Title: XP_020938415.1 – coronin-1B, Sus scrofa

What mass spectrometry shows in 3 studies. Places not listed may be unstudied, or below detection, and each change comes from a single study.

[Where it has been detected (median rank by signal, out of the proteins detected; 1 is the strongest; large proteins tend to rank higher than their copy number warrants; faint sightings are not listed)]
• muscle satellite cells — rank 730 of 2700 (1 study)
• skeletal muscle — rank 1100 of 2100 (1 study)
• heart — rank 1000 of 1700 (1 study)